# Clostridioides difficile CD630_34970 (Bifunctional protein)

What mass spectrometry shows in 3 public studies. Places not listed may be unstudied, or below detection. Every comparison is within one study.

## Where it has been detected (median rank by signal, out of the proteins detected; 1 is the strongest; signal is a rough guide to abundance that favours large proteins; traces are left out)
cultured cells | rank 700 of 1700 (2 studies, 610 to 780)
cultured cells (Clostridioides difficile with Agathobacter rectalis) | rank 710 of 1700 (1 study)

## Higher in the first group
spores vs vegetative cells [spores of Clostridioides difficile 630 vs vegetative cells of Clostridioides difficile 630 grown in culture]: 1.9× (n=3)